## Saccharomyces cerevisiae HEK2 – Heterogeneous nuclear rnp K-like protein 2

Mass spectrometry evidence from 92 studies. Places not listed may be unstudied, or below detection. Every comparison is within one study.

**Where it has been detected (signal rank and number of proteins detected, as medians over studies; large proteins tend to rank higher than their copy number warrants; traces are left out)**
- cultured cells: no. 870 of 3000 (81 studies, middle half 680 to 1100)
- meiotic cells: no. 820 of 2600 (1 study)
- colonies: no. 1100 of 2500 (1 study)

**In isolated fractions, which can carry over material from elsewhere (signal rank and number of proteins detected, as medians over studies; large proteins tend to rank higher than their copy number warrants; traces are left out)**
- cultured cells, 12,000 g pellet: no. 380 of 3600 (1 study)
- cultured cells, 6,000 g pellet: no. 470 of 4000 (1 study)
- cultured cells, 24,000 g pellet: no. 430 of 3400 (1 study)
- cultured cells, crude membranes: no. 440 of 3500 (1 study)
- cultured cells, 1,000 g pellet: no. 540 of 3900 (1 study)
- cultured cells, 3,000 g pellet: no. 560 of 3900 (1 study)
- cultured cells, insoluble fraction: no. 650 of 3300 (1 study)
- cultured cells, 78,000 g pellet: no. 680 of 2800 (1 study)
- cultured cells, soluble fraction: no. 800 of 2700 (1 study)
- cultured cells, mitochondria: no. 970 of 3500 (2 studies, 800 to 1100)
- cultured cells, chromatin: no. 1200 of 4300 (2 studies, 1100 to 1200)

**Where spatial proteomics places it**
- cytosol: yeast cells

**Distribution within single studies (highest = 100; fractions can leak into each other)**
- fractions of cultured cells: whole 100, crude membranes 66, carbonate-washed membranes 10, ER membranes, Rtn1 immunoisolation 8
- fractions of cultured cells: 6,000 g pellet 100, 3,000 g pellet 93, 1,000 g pellet 90, 12,000 g pellet 88, down to cytosol 4

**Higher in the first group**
- Saccharomyces cerevisiae chemostat cultures at dilution rate 0.2 per hour | nitrogen limitation (C/N 50) vs carbon limitation | 2.2x (n=2)
- Saccharomyces cerevisiae chemostat cultures at dilution rate 0.2 per hour | nitrogen limitation (C/N 115) vs carbon limitation | 2.2x (n=2)
- mitochondria isolated from Saccharomyces cerevisiae YPH499 cells | 37 °C vs 23 °C in wild type | 2x (n=4)

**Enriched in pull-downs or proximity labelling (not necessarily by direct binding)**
- anti-HA pull-downs from Saccharomyces cerevisiae cell lysates | HA-PUB1 WT pull-down vs background control pull-down | 3.8x (n=5)
- pull-downs with DNA baits from soluble protein extracts of wild-type Saccharomyces cerevisiae cells | telomeric DNA bait vs control DNA bait pull-down | 5.9x (n=4)
- TAP-tag purifications from Saccharomyces cerevisiae cells vs total protein extract of Saccharomyces cerevisiae cells | Dhh1-TAP pull-down vs total extract | 9.6x (n=3)
- TAP-tag purifications from Saccharomyces cerevisiae cells vs total protein extract of Saccharomyces cerevisiae cells | Pab1-TAP pull-down vs total extract | 15x (n=3)

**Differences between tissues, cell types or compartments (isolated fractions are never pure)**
- high-speed sedimentation fractions of cross-linked lysate of Saccharomyces cerevisiae cells expressing Myc-tagged Tpk3 | pellet vs supernatant fraction, unstressed | 1.7x higher (n=3)
- Saccharomyces cerevisiae cells expressing Elo3 bait grown in SCD complete medium | Elo3-isolated ER membranes vs whole cell lysate | 2.2x lower (n=3)
- Saccharomyces cerevisiae cells expressing Rtn1 bait grown in SCD complete medium | Rtn1-isolated ER membranes vs whole cell lysate | 2.6x lower (n=3)

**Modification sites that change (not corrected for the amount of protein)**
- S360 phosphorylation (P38199): W303 Saccharomyces cerevisiae cells synchronized in G1 with alpha factor and released | nocodazole mitotic arrest (90 min) vs early S-phase (30 min) after release from G1 | 1.5x lower (n=3)
- S360 phosphorylation (P38199): Saccharomyces cerevisiae cells grown in SD medium | 8 days of starvation vs exponential growth, both untreated | 3.2x lower (n=3)
- S360 phosphorylation (P38199): Saccharomyces cerevisiae BY4741 cells | starvation vs exponential growth | 4.1x higher (n=2)
- S362 phosphorylation (P38199): W303 Saccharomyces cerevisiae cells synchronized in G1 with alpha factor and released | nocodazole mitotic arrest (90 min) vs early S-phase (30 min) after release from G1 | 1.4x lower (n=3)
- S362 phosphorylation (P38199): Saccharomyces cerevisiae cells grown in SD medium | heat shock vs exponential growth, both untreated | 3x higher (n=3)
- S362 phosphorylation (P38199): Saccharomyces cerevisiae BY4741 cells | starvation vs exponential growth | 4.2x higher (n=2)
- T352 phosphorylation (P38199): Saccharomyces cerevisiae wild-type cells grown in synthetic dextrose complete medium | nitrogen starvation vs exponential growth, wild type | 1.8x lower (n=6)